## Ras-related protein Rab-34 (RAB34) in Homo sapiens (entries 1 to 208 of 624)

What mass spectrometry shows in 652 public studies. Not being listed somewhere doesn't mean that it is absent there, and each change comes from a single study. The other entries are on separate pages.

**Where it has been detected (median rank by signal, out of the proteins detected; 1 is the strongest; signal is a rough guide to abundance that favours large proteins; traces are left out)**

  TIG-3 cells; rank 850 of 6700 (1 study)
  synovial membrane; rank 960 of 7000 (1 study)
  H441 cells; rank 1000 of 7600 (3 studies, 900 to 1000)
  mesangial cells; rank 1000 of 6800 (1 study)
  IMR-90 cells; rank 1100 of 7500 (1 study)
  gingival fibroblasts (Homo sapiens with Human alphaherpesvirus 1); rank 940 of 5200 (1 study)
  EA.hy926 cells; rank 1200 of 7900 (2 studies, 880 to 1500)
  femoral artery; rank 810 of 3600 (1 study)
  osteoblasts; rank 1200 of 7100 (1 study)
  HSMM-C3 cells; rank 910 of 4100 (1 study)
  synovial fibroblasts; rank 1100 of 6000 (1 study)
  A549 cells (Homo sapiens with Human adenovirus C serotype 5); rank 1100 of 5600 (1 study)
  NCI-H929 cells; rank 1400 of 8500 (1 study)
  MFM223 and MDA-MB-231 cells; rank 1300 of 6900 (1 study)
  MD55A3 cells; rank 1400 of 7700 (1 study)
  A549 cells (Homo sapiens with Influenza A virus); rank 1300 of 7100 (4 studies, 1000 to 1800)
  proximal tubular epithelial cells; rank 1300 of 6400 (1 study)
  MRC-5 cells (Homo sapiens with Simian adenovirus Y25 with Severe acute respiratory syndrome coronavirus 2); rank 1200 of 5900 (1 study)
  NB1 cells; rank 1500 of 8300 (2 studies, 1200 to 1700)
  glioma stem cells; rank 1400 of 7000 (3 studies, 1200 to 1700)
  osteosarcoma cells; rank 1400 of 7100 (1 study)
  HFE145 cells; rank 800 of 2400 (1 study)
  fibroblasts (Homo sapiens with Human betaherpesvirus 5); rank 1400 of 6900 (1 study)
  foreskin fibroblasts; rank 1200 of 5100 (2 studies, 960 to 1400)
  LX-2 cells; rank 1400 of 7300 (2 studies, 1100 to 1700)
  Tig120 fibroblasts; rank 980 of 3500 (1 study)
  valve interstitial cells; rank 1500 of 7600 (1 study)
  cardiac organoids; rank 1400 of 6600 (1 study)
  low-grade serous ovarian cancer cells; rank 990 of 3400 (1 study)
  lentoid bodies; rank 1600 of 8700 (1 study)
  ChiPS4 cells; rank 1100 of 3900 (1 study)
  thoracic aorta; rank 1500 of 6800 (1 study)
  bile duct; rank 1200 of 4600 (1 study)
  iPSC-derived midbrain progenitor cells; rank 1500 of 6700 (1 study)
  U-87 MG cells; rank 1600 of 7400 (3 studies, 1200 to 3000)
  BEAS-2B cells; rank 1300 of 5100 (2 studies)
  head and neck squamous cell carcinoma tumor; rank 1800 of 9200 (1 study)
  hTERT RPE-1 cells; rank 1600 of 7100 (3 studies, 1500 to 2700)
  MRC-5 cells; rank 1300 of 4700 (2 studies, 1100 to 1400)
  ovarian clear cell carcinoma cells; rank 1500 of 6100 (1 study)
  embryoid bodies; rank 1600 of 7200 (1 study)
  K029A cells; rank 1500 of 6300 (1 study)
  articular chondrocytes; rank 1700 of 7200 (1 study)
  pericytes; rank 1600 of 6500 (1 study)
  HFF cells infected with parasites (Toxoplasma gondii with Homo sapiens); rank 1300 of 4000 (1 study)
  placenta barrier model; rank 1700 of 7000 (1 study)
  mobilized peripheral blood CD34+ cells; rank 1900 of 8300 (1 study)
  fibroblasts (Homo sapiens with human cytomegalovirus); rank 1700 of 6600 (1 study)
  HFFF-TERT fibroblasts (Homo sapiens with human cytomegalovirus); rank 1600 of 5800 (1 study)
  bone marrow mesenchymal stromal cells; rank 1500 of 4800 (2 studies, 1300 to 1600)
  SCC13 cells; rank 1400 of 4400 (1 study)
  dermal lymphatic endothelial cells; rank 1500 of 4600 (1 study)
  LPS141 cells; rank 1900 of 8200 (1 study)
  RCC4 cells; rank 1700 of 6300 (1 study)
  induced pluripotent stem cells; rank 1900 of 7300 (17 studies, middle half 1200 to 2100)
  N/TERT-1 keratinocytes; rank 1800 of 6900 (1 study)
  embryonic stem cells; rank 1800 of 7200 (5 studies, 1400 to 3400)
  giant cell tumor of bone cells; rank 1800 of 7000 (1 study)
  HFFF-TERT fibroblasts (Homo sapiens with Vaccinia virus); rank 1800 of 6900 (2 studies, 1400 to 2300)
  ARPE-19 cells; rank 1800 of 6600 (2 studies, 1600 to 2000)
  WM239A cells; rank 1900 of 7200 (1 study)
  A549 cells; rank 1800 of 6300 (26 studies, middle half 1600 to 2200)
  iPSC-derived cardiomyocyte differentiation culture; rank 1500 of 4400 (1 study)
  A549-hACE2 cells (Homo sapiens with Severe acute respiratory syndrome coronavirus 2); rank 1800 of 6700 (1 study)
  RH36 cells; rank 1400 of 4300 (1 study)
  NUGC-4 cells; rank 1100 of 2300 (1 study)
  trophectoderm stem cells; rank 1200 of 3000 (1 study)
  macrophages; rank 1400 of 3600 (2 studies, 1100 to 1600)
  HMC3 cells; rank 2000 of 8100 (2 studies, 1600 to 2500)
  aortic valve; rank 1400 of 3800 (1 study)
  HFF-1 cells; rank 1600 of 5400 (3 studies, 1400 to 1800)
  HFF-1 cells (Homo sapiens with Human betaherpesvirus 5); rank 1600 of 5100 (1 study)
  iPS cells; rank 1400 of 3800 (4 studies, 1300 to 1600)
  HFFF-TERT fibroblasts; rank 1900 of 6900 (2 studies, 1500 to 2300)
  A549-hACE2 cells; rank 1900 of 6700 (1 study)
  MV4-11 cells; rank 1800 of 6000 (5 studies, 1500 to 3000)
  MKN45 cells; rank 1100 of 2400 (1 study)
  U2OS cells; rank 1600 of 4800 (20 studies, middle half 1300 to 1900)
  A549 cells (Homo sapiens with Influenza B virus); rank 1700 of 5300 (1 study)
  iPSC-derived midbrain dopaminergic neurons; rank 1900 of 6800 (2 studies, 1600 to 2300)
  Hs 578T cells; rank 1800 of 5600 (2 studies, 1300 to 2300)
  bone marrow mesenchymal stem cells; rank 1800 of 5500 (2 studies, 1300 to 2200)
  SaOS-2 cells; rank 2000 of 7000 (1 study)
  A673 cells; rank 1800 of 5900 (2 studies, 1400 to 2200)
  iPSC-derived endothelial cells; rank 2000 of 6700 (1 study)
  meibomian gland carcinoma cells; rank 1500 of 3800 (1 study)
  cervical squamous cell carcinoma cells; rank 1900 of 6300 (1 study)
  pericytes (Homo sapiens with Human immunodeficiency virus 1 with Severe acute respiratory syndrome coronavirus 2); rank 2000 of 6500 (1 study)
  SNU-387 cells; rank 1900 of 6300 (2 studies, 1900 to 2000)
  RD cells; rank 2100 of 7700 (2 studies, 1900 to 2300)
  A1847 cells; rank 1600 of 4400 (1 study)
  triple-negative breast cancer cells; rank 1200 of 2300 (1 study)
  cultured adipocytes; rank 1900 of 6000 (1 study)
  cholangiocytes; rank 2100 of 7500 (1 study)
  KYSE-270 cells; rank 2200 of 8300 (1 study)
  fibroblasts; rank 1900 of 5700 (6 studies, 920 to 2500)
  1321N1 cells; rank 2600 of 11000 (1 study)
  dermal fibroblasts; rank 1800 of 5300 (10 studies, middle half 1300 to 2100)
  OVCAR-3 cells; rank 2300 of 8700 (2 studies, 1700 to 2900)
  pericytes (Homo sapiens with Severe acute respiratory syndrome coronavirus 2); rank 2000 of 6500 (1 study)
  BJ fibroblasts; rank 1200 of 2500 (1 study)
  mitral valve; rank 1400 of 3000 (1 study)
  U251 cells; rank 1800 of 5400 (3 studies, 1700 to 2700)
  A375R cells; rank 1900 of 5600 (1 study)
  bone marrow stromal stem cells; rank 1500 of 3700 (1 study)
  cancer-associated fibroblasts; rank 2100 of 6700 (2 studies, 980 to 3200)
  myotubes; rank 1800 of 4800 (1 study)
  T24 cells; rank 1900 of 5700 (3 studies, 1600 to 2500)
  MelJuso cells; rank 1500 of 3400 (1 study)
  skin mast cells; rank 1400 of 2900 (1 study)
  myospheres; rank 1300 of 2500 (1 study)
  CHLA-266 cells; rank 1300 of 2700 (1 study)
  SUM159PT cells; rank 1900 of 5600 (5 studies, 1200 to 3200)
  hepatic stellate cells; rank 2100 of 6400 (1 study)
  adrenal gland; rank 2200 of 6900 (2 studies, 2000 to 2400)
  iris; rank 1400 of 2800 (1 study)
  intestinal organoid monolayers (Homo sapiens with microbial community); rank 2100 of 6300 (1 study)
  induced hepatocytes; rank 2000 of 5900 (1 study)
  leukemic stem/progenitor cells; rank 2300 of 7800 (1 study)
  A549-ACE2 cells; rank 2100 of 6000 (2 studies, 1200 to 2900)
  HEK293 Flp-In cells; rank 2400 of 8400 (1 study)
  iPSC-derived astrocytes; rank 2200 of 6800 (4 studies, 1300 to 3600)
  VM-Cub-1 cells; rank 1300 of 2400 (1 study)
  glioblastoma cells; rank 2200 of 6800 (4 studies, 1400 to 4500)
  A375 cells; rank 2100 of 6000 (13 studies, middle half 1700 to 2700)
  skin-derived mast cells; rank 1700 of 4100 (1 study)
  NCI-H1975 cells; rank 2000 of 5500 (2 studies, 1900 to 2100)
  MDA-MB-231 cells; rank 1900 of 4800 (28 studies, middle half 1600 to 2200)
  HFFF2 cells; rank 2200 of 6700 (1 study)
  pancreatic cancer cells; rank 2200 of 6300 (3 studies, 1100 to 3500)
  infrarenal aorta; rank 1300 of 2300 (1 study)
  NIH:OVCAR-3 cells; rank 1900 of 4900 (1 study)
  iPSC-derived podocytes; rank 1600 of 3400 (1 study)
  KGN cells; rank 1800 of 4100 (3 studies, 1500 to 2500)
  skin tumor; rank 2200 of 6500 (1 study)
  tumor pericytes; rank 2100 of 5600 (1 study)
  kidney; rank 2200 of 6400 (1 study)
  HFFF2 cells (Homo sapiens with Human betaherpesvirus 5); rank 2300 of 6800 (1 study)
  fibroblasts (Homo sapiens with Murine respirovirus); rank 2400 of 7300 (1 study)
  neural stem cells; rank 2600 of 8400 (2 studies, 1300 to 3900)
  granulosa cells; rank 1800 of 4000 (4 studies, 1600 to 2100)
  ECRF24 cells; rank 1600 of 3300 (1 study)
  DU145 cells; rank 2200 of 6200 (2 studies, 1700 to 2800)
  olfactory neuroepithelial cells; rank 1600 of 2900 (1 study)
  JHOC-5 cells; rank 2400 of 6900 (2 studies, 1500 to 3300)
  Kasumi-1 cells; rank 2100 of 5200 (2 studies, 1800 to 2400)
  BJ-5ta cells; rank 2300 of 6400 (1 study)
  LM2 cells; rank 2500 of 7400 (1 study)
  A431 cells; rank 2300 of 6200 (4 studies, 1300 to 3500)
  SEM cells; rank 2600 of 8100 (1 study)
  IGROV1 cells; rank 2100 of 5200 (1 study)
  skin fibroblasts; rank 1800 of 3900 (8 studies, middle half 1500 to 2100)
  meninges; rank 1600 of 3100 (1 study)
  A549 cells (Homo sapiens with Simian adenovirus Y25 with Severe acute respiratory syndrome coronavirus 2); rank 2300 of 6400 (1 study)
  HEK293A cells; rank 1900 of 4400 (1 study)
  HT-1080 cells; rank 2400 of 6600 (4 studies, 1800 to 3500)
  mesenchymal stem cells; rank 2300 of 6300 (3 studies, 1100 to 2600)
  MCF10A cells; rank 2500 of 7200 (5 studies, 1400 to 2900)
  A549-ACE2 cells (Homo sapiens with Severe acute respiratory syndrome coronavirus 2); rank 2300 of 6000 (2 studies, 1200 to 3400)
  retinal pigment epithelium; rank 2500 of 7100 (1 study)
  fibroblastic foci; rank 1500 of 2700 (1 study)
  SK-HEP-1 cells; rank 1800 of 3600 (1 study)
  skeletal muscle myotubes; rank 1700 of 3400 (2 studies, 1100 to 2400)
  pancreatic tumor; rank 2600 of 7600 (1 study)
  HFFF-TERT fibroblasts (Homo sapiens with Human betaherpesvirus 5); rank 2500 of 7000 (2 studies, 2200 to 2800)
  SK-MEL-147 cells; rank 2700 of 8000 (1 study)
  Ishikawa cells; rank 2200 of 5400 (2 studies, 1800 to 2600)
  Huh7 cells (Homo sapiens with Severe acute respiratory syndrome coronavirus 2); rank 2600 of 7600 (1 study)
  BLM cells; rank 2700 of 7700 (1 study)
  AC16 cells; rank 2400 of 6500 (2 studies, 2100 to 2800)
  carotid atherosclerotic plaque; rank 2000 of 4400 (1 study)
  glioblastoma stem cells; rank 1700 of 2900 (2 studies, 1100 to 2200)
  ERα-CALUX cells; rank 2100 of 4700 (1 study)
  Panc-1 cells; rank 2500 of 6600 (5 studies, 1900 to 3700)
  ACHN cells; rank 1800 of 3400 (1 study)
  stem cell-derived cerebral organoids; rank 2300 of 5600 (1 study)
  lung; rank 2300 of 5800 (3 studies, 2100 to 2800)
  ES-2 cells; rank 2100 of 4800 (1 study)
  OVSAHO cells; rank 2200 of 5000 (1 study)
  kidney tubular epithelial cells; rank 3000 of 9200 (1 study)
  NCI-H292 cells; rank 2400 of 6000 (1 study)
  H4 cells; rank 2200 of 5100 (1 study)
  SKOV3-IP1 cells; rank 2500 of 6300 (1 study)
  RPTEC/TERT1 cells; rank 1800 of 3300 (2 studies, 1700 to 1900)
  RPE1 cells; rank 1900 of 3800 (4 studies, 940 to 2100)
  astrocytes (Homo sapiens with Human immunodeficiency virus 1 with Severe acute respiratory syndrome coronavirus 2); rank 2400 of 5600 (1 study)
  BT-549 cells; rank 2700 of 7000 (3 studies, 2300 to 3400)
  MDA-MB-231-LM2 cells; rank 2400 of 5600 (1 study)
  monocyte-derived macrophages; rank 2400 of 5700 (5 studies, 1800 to 4000)
  coronary artery smooth muscle cells; rank 1900 of 3600 (2 studies, 1800 to 2000)
  astrocytes (Homo sapiens with Severe acute respiratory syndrome coronavirus 2); rank 2400 of 5600 (1 study)
  muscle-tendon tissue; rank 1800 of 3000 (1 study)
  BT12 cells; rank 1600 of 2400 (1 study)
  pluripotent stem cells; rank 2400 of 5600 (1 study)
  olfactory mucosa; rank 1900 of 3300 (1 study)
  urothelial tumoroids; rank 2000 of 3800 (1 study)
  skin; rank 2100 of 4200 (4 studies, 1200 to 2600)
  A549 cells (Homo sapiens with Severe acute respiratory syndrome coronavirus 2); rank 1900 of 3600 (3 studies, 1800 to 2300)
  NCI-H1650 cells; rank 1900 of 3300 (1 study)
  Huh7 cells; rank 2800 of 7500 (8 studies, middle half 2400 to 3200)
  iPSC-derived neurons; rank 2600 of 6300 (2 studies, 1600 to 3500)
  teratoma; rank 1900 of 3400 (1 study)
  cardiac fibroblasts; rank 1800 of 3200 (2 studies, 1300 to 2400)
  thyroid gland; rank 2100 of 4100 (2 studies, 1700 to 2500)
  NCI-H838 cells; rank 1800 of 3100 (1 study)
  ME-1 cells; rank 2500 of 5800 (1 study)
  RD cells (Homo sapiens with Enterovirus A71); rank 1700 of 2600 (1 study)
  cardiac endothelial cells; rank 3000 of 8400 (1 study)